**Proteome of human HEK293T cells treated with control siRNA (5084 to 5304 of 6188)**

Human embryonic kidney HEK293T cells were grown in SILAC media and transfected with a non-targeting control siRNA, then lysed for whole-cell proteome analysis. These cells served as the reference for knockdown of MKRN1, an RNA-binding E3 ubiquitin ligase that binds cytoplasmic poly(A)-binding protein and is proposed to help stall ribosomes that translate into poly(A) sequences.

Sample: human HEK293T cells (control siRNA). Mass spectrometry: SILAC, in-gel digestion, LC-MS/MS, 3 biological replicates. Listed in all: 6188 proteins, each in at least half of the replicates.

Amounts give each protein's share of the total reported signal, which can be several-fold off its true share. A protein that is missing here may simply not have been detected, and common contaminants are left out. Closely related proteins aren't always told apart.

| rank | gene | description | abundance (ppm) | detected in |
| --- | --- | --- | --- | --- |
| 5084 | CEP170B | Centrosomal protein of 170 kDa protein B | 3.6 | 3/3 |
| 5085 | PAIP2B | Polyadenylate-binding protein-interacting protein 2B | 3.6 | 3/3 |
| 5086 | ZMIZ2 | Zinc finger MIZ domain-containing protein 2 | 3.6 | 3/3 |
| 5087 | DNAJC11 | DnaJ homolog subfamily C member 11 | 3.6 | 3/3 |
| 5088 | SHARPIN | Sharpin | 3.6 | 3/3 |
| 5089 | FTSJ1 | tRNA (cytidine(32)/guanosine(34)-2'-O)-methyltransferase | 3.6 | 3/3 |
| 5090 | MAGEB2 | Melanoma-associated antigen B2 | 3.6 | 3/3 |
| 5091 | SMG6 | Telomerase-binding protein EST1A | 3.6 | 3/3 |
| 5092 | IFT140 | Intraflagellar transport protein 140 homolog | 3.6 | 3/3 |
| 5093 | RPUSD3 | Mitochondrial mRNA pseudouridine synthase RPUSD3 | 3.6 | 3/3 |
| 5094 | RBMX2 | RNA-binding motif protein, X-linked 2 | 3.6 | 3/3 |
| 5095 | SPIN1 | Spindlin-1 | 3.6 | 3/3 |
| 5096 | SELENOK | Selenoprotein K | 3.6 | 2/3 |
| 5097 | TANK | TRAF family member-associated NF-kappa-B activator | 3.6 | 3/3 |
| 5098 | TAOK3 | Serine/threonine-protein kinase TAO3 | 3.6 | 3/3 |
| 5099 | SMARCAL1 | SWI/SNF-related matrix-associated actin-dependent regulator of chromatin subfamily A-like protein 1 | 3.6 | 3/3 |
| 5100 | PPP1R14C | Protein phosphatase 1 regulatory subunit 14C | 3.6 | 3/3 |
| 5101 | KHK | Ketohexokinase | 3.6 | 3/3 |
| 5102 | TAP2 | Antigen peptide transporter 2 | 3.6 | 3/3 |
| 5103 | RAB29 | Ras-related protein Rab-7L1 | 3.5 | 3/3 |
| 5104 | MLF2 | Myeloid leukemia factor 2 | 3.5 | 3/3 |
| 5105 | SKA1 | SKA complex subunit 1 | 3.5 | 3/3 |
| 5106 | MAPKAP1 | Target of rapamycin complex 2 subunit MAPKAP1 | 3.5 | 2/3 |
| 5107 | UHRF2 | E3 ubiquitin-protein ligase UHRF2 | 3.5 | 3/3 |
| 5108 | TMLHE | Trimethyllysine dioxygenase, mitochondrial | 3.5 | 2/3 |
| 5109 | TBP/TBPL2 | TATA-box-binding protein | 3.5 | 2/3 |
| 5110 | MED28 | Mediator of RNA polymerase II transcription subunit 28 | 3.5 | 3/3 |
| 5111 | SLC12A7 | Solute carrier family 12 member 7 | 3.5 | 3/3 |
| 5112 | WIPI2 | WD repeat domain phosphoinositide-interacting protein 2 | 3.5 | 3/3 |
| 5113 | CRBN | Protein cereblon | 3.5 | 2/3 |
| 5114 | RBSN | Rabenosyn-5 | 3.5 | 3/3 |
| 5115 | GGACT | Gamma-glutamylaminecyclotransferase | 3.5 | 3/3 |
| 5116 | IFT46 | Intraflagellar transport protein 46 homolog | 3.5 | 3/3 |
| 5117 | TDP1 | Tyrosyl-DNA phosphodiesterase 1 | 3.5 | 3/3 |
| 5118 | ZCCHC9 | Zinc finger CCHC domain-containing protein 9 | 3.5 | 3/3 |
| 5119 | CA13 | Carbonic anhydrase 13 | 3.5 | 3/3 |
| 5120 | SP1 | Transcription factor Sp1 | 3.5 | 3/3 |
| 5121 | HELZ2 | 3'-5' exoribonuclease HELZ2 | 3.5 | 3/3 |
| 5122 | PLEKHF2 | Pleckstrin homology domain-containing family F member 2 | 3.5 | 2/3 |
| 5123 | ANKRD11 | Ankyrin repeat domain-containing protein 11 | 3.4 | 3/3 |
| 5124 | NR3C1 | Glucocorticoid receptor | 3.4 | 3/3 |
| 5125 | DNAJC6 | Auxilin | 3.4 | 3/3 |
| 5126 | ADAM10 | Disintegrin and metalloproteinase domain-containing protein 10 | 3.4 | 3/3 |
| 5127 | RABL2B/RABL2A | Rab-like protein 2B | 3.4 | 3/3 |
| 5128 | COX7A2L | Cytochrome c oxidase subunit 7A2-like, mitochondrial | 3.4 | 3/3 |
| 5129 | KCTD5 | BTB/POZ domain-containing protein KCTD5 | 3.4 | 3/3 |
| 5130 | HDGFL3 | Hepatoma-derived growth factor-related protein 3 | 3.4 | 3/3 |
| 5131 | TBC1D22A | TBC1 domain family member 22A | 3.4 | 3/3 |
| 5132 | MED13 | Mediator of RNA polymerase II transcription subunit 13 | 3.4 | 3/3 |
| 5133 | ARLN | Sarcoplasmic/endoplasmic reticulum calcium ATPase regulator ARLN | 3.4 | 2/3 |
| 5134 | SS18 | Protein SSXT | 3.4 | 3/3 |
| 5135 | ATG4A | Cysteine protease ATG4A | 3.4 | 3/3 |
| 5136 | HOOK2 | Protein Hook homolog 2 | 3.4 | 3/3 |
| 5137 | TBC1D10A | TBC1 domain family member 10A | 3.4 | 3/3 |
| 5138 | ZNF316 | Zinc finger protein 316 | 3.4 | 3/3 |
| 5139 | CENPU | Centromere protein U | 3.4 | 2/3 |
| 5140 | RMDN3 | Regulator of microtubule dynamics protein 3 | 3.4 | 3/3 |
| 5141 | CASTOR2 | Cytosolic arginine sensor for mTORC1 subunit 2 | 3.4 | 3/3 |
| 5142 | THAP11 | THAP domain-containing protein 11 | 3.4 | 3/3 |
| 5143 | CDC26 | Anaphase-promoting complex subunit CDC26 | 3.4 | 3/3 |
| 5144 | ATG2A | Autophagy-related protein 2 homolog A | 3.4 | 3/3 |
| 5145 | GLCE | D-glucuronyl C5-epimerase | 3.4 | 2/3 |
| 5146 | POLR3GL | DNA-directed RNA polymerase III subunit RPC7-like | 3.4 | 3/3 |
| 5147 | FAM241B | Protein FAM241B | 3.4 | 3/3 |
| 5148 | POLR2F | DNA-directed RNA polymerases I, II, and III subunit RPABC2 | 3.4 | 2/3 |
| 5149 | SH3BGR | SH3 domain-binding glutamic acid-rich protein | 3.4 | 2/3 |
| 5150 | GFPT2 | Glutamine--fructose-6-phosphate aminotransferase [isomerizing] 2 | 3.4 | 2/3 |
| 5151 | TOP2B | DNA topoisomerase 2-beta | 3.4 | 3/3 |
| 5152 | BMP2K | BMP-2-inducible protein kinase | 3.4 | 3/3 |
| 5153 | CCDC18 | Coiled-coil domain-containing protein 18 | 3.4 | 2/3 |
| 5154 | ATP6V0D2 | V-type proton ATPase subunit d 2 | 3.4 | 3/3 |
| 5155 | RNF121 | E3 ubiquitin ligase RNF121 | 3.4 | 3/3 |
| 5156 | HSBP1 | Heat shock factor-binding protein 1 | 3.4 | 3/3 |
| 5157 | CLTCL1 | Clathrin heavy chain 2 | 3.4 | 3/3 |
| 5158 | RYBP | RING1 and YY1-binding protein | 3.4 | 3/3 |
| 5159 | DZIP3 | E3 ubiquitin-protein ligase DZIP3 | 3.4 | 2/3 |
| 5160 | AGPAT3 | 1-acyl-sn-glycerol-3-phosphate acyltransferase gamma | 3.3 | 3/3 |
| 5161 | ELP4 | Elongator complex protein 4 | 3.3 | 3/3 |
| 5162 | PROSER2 | Proline and serine-rich protein 2 | 3.3 | 2/3 |
| 5163 | PATJ | InaD-like protein | 3.3 | 3/3 |
| 5164 | NFX1 | Transcriptional repressor NF-X1 | 3.3 | 3/3 |
| 5165 | TMT1B | Thiol S-methyltransferase TMT1B | 3.3 | 3/3 |
| 5166 | LYSMD1 | LysM and putative peptidoglycan-binding domain-containing protein 1 | 3.3 | 3/3 |
| 5167 | MAPK7 | Mitogen-activated protein kinase 7 | 3.3 | 3/3 |
| 5168 | VPS39 | Vam6/Vps39-like protein | 3.3 | 3/3 |
| 5169 | PBXIP1 | Pre-B-cell leukemia transcription factor-interacting protein 1 | 3.3 | 3/3 |
| 5170 | ATP1A3 | Sodium/potassium-transporting ATPase subunit alpha-3 | 3.3 | 3/3 |
| 5171 | UTP14A | U3 small nucleolar RNA-associated protein 14 homolog A | 3.3 | 3/3 |
| 5172 | CLYBL | Citramalyl-CoA lyase, mitochondrial | 3.3 | 3/3 |
| 5173 | SEPSECS | O-phosphoseryl-tRNA(Sec) selenium transferase | 3.3 | 3/3 |
| 5174 | GRPEL2 | GrpE protein homolog 2, mitochondrial | 3.3 | 3/3 |
| 5175 | ASF1B | Histone chaperone ASF1B | 3.3 | 3/3 |
| 5176 | KRI1 | Protein KRI1 homolog | 3.3 | 3/3 |
| 5177 | PRXL2B | Prostamide/prostaglandin F synthase | 3.3 | 3/3 |
| 5178 | MRPS18C | Small ribosomal subunit protein bS18m | 3.3 | 2/3 |
| 5179 | SMIM12 | Small integral membrane protein 12 | 3.3 | 2/3 |
| 5180 | RRP9 | U3 small nucleolar RNA-interacting protein 2 | 3.3 | 3/3 |
| 5181 | ASB6 | Ankyrin repeat and SOCS box protein 6 | 3.3 | 3/3 |
| 5182 | NDUFAF5 | Arginine-hydroxylase NDUFAF5, mitochondrial | 3.3 | 3/3 |
| 5183 | CISD3 | CDGSH iron-sulfur domain-containing protein 3, mitochondrial | 3.2 | 3/3 |
| 5184 | SH3BP1 | SH3 domain-binding protein 1 | 3.2 | 3/3 |
| 5185 | POFUT2 | GDP-fucose protein O-fucosyltransferase 2 | 3.2 | 2/3 |
| 5186 | TGS1 | Trimethylguanosine synthase | 3.2 | 3/3 |
| 5187 | TACC2 | Transforming acidic coiled-coil-containing protein 2 | 3.2 | 3/3 |
| 5188 | TAF12 | Transcription initiation factor TFIID subunit 12 | 3.2 | 2/3 |
| 5189 | DERL2 | Derlin-2 | 3.2 | 3/3 |
| 5190 | SPECC1L | Cytospin-A | 3.2 | 3/3 |
| 5191 | HEXIM2 | Protein HEXIM2 | 3.2 | 3/3 |
| 5192 | NFIA | Nuclear factor 1 A-type | 3.2 | 3/3 |
| 5193 | ISCU | Iron-sulfur cluster assembly enzyme ISCU | 3.2 | 2/3 |
| 5194 | NEK3 | Serine/threonine-protein kinase Nek3 | 3.2 | 3/3 |
| 5195 | UBE2E1 | Ubiquitin-conjugating enzyme E2 E1 | 3.2 | 2/3 |
| 5196 | MINK1 | Misshapen-like kinase 1 | 3.2 | 2/3 |
| 5197 | RTL8A | Retrotransposon Gag-like protein 8A | 3.2 | 2/3 |
| 5198 | FBXL12 | F-box/LRR-repeat protein 12 | 3.2 | 3/3 |
| 5199 | TNRC6A | Trinucleotide repeat-containing gene 6A protein | 3.2 | 3/3 |
| 5200 | ERCC6 | DNA excision repair protein ERCC-6 | 3.2 | 3/3 |
| 5201 | NUBPL | Iron-sulfur cluster transfer protein NUBPL | 3.2 | 3/3 |
| 5202 | LPGAT1 | Acyl-CoA:lysophosphatidylglycerol acyltransferase 1 | 3.1 | 3/3 |
| 5203 | TMEM161A | Transmembrane protein 161A | 3.1 | 3/3 |
| 5204 | TUSC1 | Tumor suppressor candidate gene 1 protein | 3.1 | 3/3 |
| 5205 | UNC13B | Protein unc-13 homolog B | 3.1 | 3/3 |
| 5206 | SNCB | Beta-synuclein | 3.1 | 3/3 |
| 5207 | ADGRL2 | Adhesion G protein-coupled receptor L2 | 3.1 | 3/3 |
| 5208 | CDK5RAP2 | CDK5 regulatory subunit-associated protein 2 | 3.1 | 3/3 |
| 5209 | TTL | Tubulin--tyrosine ligase | 3.1 | 3/3 |
| 5210 | STARD7 | StAR-related lipid transfer protein 7, mitochondrial | 3.1 | 3/3 |
| 5211 | OGFOD3 | 2-oxoglutarate and iron-dependent oxygenase domain-containing protein 3 | 3.1 | 3/3 |
| 5212 | MARVELD1 | MARVEL domain-containing protein 1 | 3.1 | 2/3 |
| 5213 | HECA | Headcase protein homolog | 3.1 | 3/3 |
| 5214 | LRRC14 | Leucine-rich repeat-containing protein 14 | 3.1 | 3/3 |
| 5215 | ETNK1 | Ethanolamine kinase 1 | 3.1 | 3/3 |
| 5216 | TOR2A | Torsin-2A | 3.1 | 3/3 |
| 5217 | PPP1R13B | Apoptosis-stimulating of p53 protein 1 | 3.1 | 3/3 |
| 5218 | RTN2 | Reticulon-2 | 3.1 | 2/3 |
| 5219 | NEDD4L | E3 ubiquitin-protein ligase NEDD4-like | 3.1 | 3/3 |
| 5220 | CHML | Rab proteins geranylgeranyltransferase component A 2 | 3.1 | 3/3 |
| 5221 | CNTNAP2 | Contactin-associated protein-like 2 | 3.1 | 2/3 |
| 5222 | SHC1 | SHC-transforming protein 1 | 3.1 | 3/3 |
| 5223 | PHF23 | PHD finger protein 23 | 3.1 | 3/3 |
| 5224 | RAB39B | Ras-related protein Rab-39B | 3 | 3/3 |
| 5225 | FBXO3 | F-box only protein 3 | 3 | 3/3 |
| 5226 | ZHX2 | Zinc fingers and homeoboxes protein 2 | 3 | 2/3 |
| 5227 | MRPL52 | Large ribosomal subunit protein mL52 | 3 | 3/3 |
| 5228 | TSEN54 | tRNA-splicing endonuclease subunit Sen54 | 3 | 3/3 |
| 5229 | NME4 | Nucleoside diphosphate kinase, mitochondrial | 3 | 2/3 |
| 5230 | COX19 | Cytochrome c oxidase assembly protein COX19 | 3 | 2/3 |
| 5231 | BNIP2 | BCL2/adenovirus E1B 19 kDa protein-interacting protein 2 | 3 | 3/3 |
| 5232 | FOXP1 | Forkhead box protein P1 | 3 | 3/3 |
| 5233 | NDUFB5 | NADH dehydrogenase [ubiquinone] 1 beta subcomplex subunit 5, mitochondrial | 3 | 3/3 |
| 5234 | ZNF281 | Zinc finger protein 281 | 3 | 2/3 |
| 5235 | SLC7A11 | Cystine/glutamate transporter | 3 | 2/3 |
| 5236 | ZFYVE26 | Zinc finger FYVE domain-containing protein 26 | 3 | 3/3 |
| 5237 | WDR54 | WD repeat-containing protein 54 | 3 | 3/3 |
| 5238 | GUSB | Beta-glucuronidase | 3 | 3/3 |
| 5239 | USP32 | Ubiquitin carboxyl-terminal hydrolase 32 | 3 | 3/3 |
| 5240 | IFI35 | Interferon-induced 35 kDa protein | 3 | 3/3 |
| 5241 | NOL8 | Nucleolar protein 8 | 3 | 3/3 |
| 5242 | SIAE | Sialate O-acetylesterase | 3 | 3/3 |
| 5243 | GPRIN1 | G protein-regulated inducer of neurite outgrowth 1 | 3 | 3/3 |
| 5244 | TECPR2 | Tectonin beta-propeller repeat-containing protein 2 | 3 | 3/3 |
| 5245 | NRGN | Neurogranin | 3 | 2/3 |
| 5246 | SYP | Synaptophysin | 3 | 3/3 |
| 5247 | TP53I11 | Tumor protein p53-inducible protein 11 | 3 | 2/3 |
| 5248 | ITGA1 | Integrin alpha-1 | 3 | 3/3 |
| 5249 | CUEDC2 | CUE domain-containing protein 2 | 3 | 3/3 |
| 5250 | TPRG1L | Tumor protein p63-regulated gene 1-like protein | 3 | 3/3 |
| 5251 | AKT2 | RAC-beta serine/threonine-protein kinase | 2.9 | 3/3 |
| 5252 | CPNE8 | Copine-8 | 2.9 | 2/3 |
| 5253 | TTC33 | Tetratricopeptide repeat protein 33 | 2.9 | 3/3 |
| 5254 | MICOS10 | MICOS complex subunit MIC10 | 2.9 | 3/3 |
| 5255 | KIAA0930 | Uncharacterized protein KIAA0930 | 2.9 | 3/3 |
| 5256 | TBC1D17 | TBC1 domain family member 17 | 2.9 | 3/3 |
| 5257 | TIMM10B | Mitochondrial import inner membrane translocase subunit Tim10 B | 2.9 | 2/3 |
| 5258 | OSBPL6 | Oxysterol-binding protein-related protein 6 | 2.9 | 2/3 |
| 5259 | FUNDC1 | FUN14 domain-containing protein 1 | 2.9 | 2/3 |
| 5260 | RALGPS2 | Ras-specific guanine nucleotide-releasing factor RalGPS2 | 2.9 | 3/3 |
| 5261 | PHYHD1 | Phytanoyl-CoA dioxygenase domain-containing protein 1 | 2.9 | 3/3 |
| 5262 | B4GALT1 | Beta-1,4-galactosyltransferase 1 | 2.9 | 3/3 |
| 5263 | ALG11 | GDP-Man:Man(3)GlcNAc(2)-PP-Dol alpha-1,2-mannosyltransferase | 2.9 | 3/3 |
| 5264 | TRIM2 | Tripartite motif-containing protein 2 | 2.9 | 3/3 |
| 5265 | UVRAG | UV radiation resistance-associated gene protein | 2.9 | 3/3 |
| 5266 | MAP3K5 | Mitogen-activated protein kinase kinase kinase 5 | 2.9 | 3/3 |
| 5267 | ZFTRAF1 | Zinc finger TRAF-type-containing protein 1 | 2.9 | 3/3 |
| 5268 | PRR14L | Protein PRR14L | 2.9 | 3/3 |
| 5269 | RNF138 | E3 ubiquitin-protein ligase RNF138 | 2.9 | 3/3 |
| 5270 | TMUB2 | Transmembrane and ubiquitin-like domain-containing protein 2 | 2.9 | 3/3 |
| 5271 | NMNAT1 | Nicotinamide/nicotinic acid mononucleotide adenylyltransferase 1 | 2.9 | 3/3 |
| 5272 | CDAN1 | Codanin-1 | 2.9 | 3/3 |
| 5273 | ZC2HC1A | Zinc finger C2HC domain-containing protein 1A | 2.9 | 3/3 |
| 5274 | PIK3R2 | Phosphatidylinositol 3-kinase regulatory subunit beta | 2.9 | 3/3 |
| 5275 | YIPF4 | Protein YIPF4 | 2.9 | 3/3 |
| 5276 | S100A9 | Protein S100-A9 | 2.9 | 3/3 |
| 5277 | MALT1 | Mucosa-associated lymphoid tissue lymphoma translocation protein 1 | 2.8 | 3/3 |
| 5278 | NKAP/NKAPL | NF-kappa-B-activating protein | 2.8 | 2/3 |
| 5279 | VCPKMT | Protein N-lysine methyltransferase METTL21D | 2.8 | 3/3 |
| 5280 | C11orf96 | Uncharacterized protein C11orf96 | 2.8 | 3/3 |
| 5281 | NHERF2 | Na(+)/H(+) exchange regulatory cofactor NHE-RF2 | 2.8 | 3/3 |
| 5282 | CHTF8 | Chromosome transmission fidelity protein 8 homolog | 2.8 | 2/3 |
| 5283 | VAMP4 | Vesicle-associated membrane protein 4 | 2.8 | 2/3 |
| 5284 | JAK1 | Tyrosine-protein kinase JAK1 | 2.8 | 3/3 |
| 5285 | TXNL4B | Thioredoxin-like protein 4B | 2.8 | 3/3 |
| 5286 | MRPL33 | Large ribosomal subunit protein bL33m | 2.8 | 2/3 |
| 5287 | ARHGAP12 | Rho GTPase-activating protein 12 | 2.8 | 3/3 |
| 5288 | ANKRD13A | Ankyrin repeat domain-containing protein 13A | 2.8 | 3/3 |
| 5289 | LENG1 | Leukocyte receptor cluster member 1 | 2.8 | 3/3 |
| 5290 | RMI2 | RecQ-mediated genome instability protein 2 | 2.8 | 3/3 |
| 5291 | IBTK | Inhibitor of Bruton tyrosine kinase | 2.8 | 2/3 |
| 5292 | RNF170 | E3 ubiquitin-protein ligase RNF170 | 2.8 | 3/3 |
| 5293 | PACC1 | Proton-activated chloride channel | 2.8 | 2/3 |
| 5294 | R3HCC1L | Coiled-coil domain-containing protein R3HCC1L | 2.8 | 3/3 |
| 5295 | SLITRK5 | SLIT and NTRK-like protein 5 | 2.8 | 3/3 |
| 5296 | STXBP6 | Syntaxin-binding protein 6 | 2.7 | 3/3 |
| 5297 | BUD13 | BUD13 homolog | 2.7 | 3/3 |
| 5298 | RALGAPA2 | Ral GTPase-activating protein subunit alpha-2 | 2.7 | 3/3 |
| 5299 | TSC22D1 | TSC22 domain family protein 1 | 2.7 | 3/3 |
| 5300 | GLIPR2 | Golgi-associated plant pathogenesis-related protein 1 | 2.7 | 3/3 |
| 5301 | UBE2J1 | Ubiquitin-conjugating enzyme E2 J1 | 2.7 | 3/3 |
| 5302 | TMEM94 | Transmembrane protein 94 | 2.7 | 3/3 |
| 5303 | HOMER1 | Homer protein homolog 1 | 2.7 | 3/3 |
| 5304 | KNSTRN | Small kinetochore-associated protein | 2.7 | 3/3 |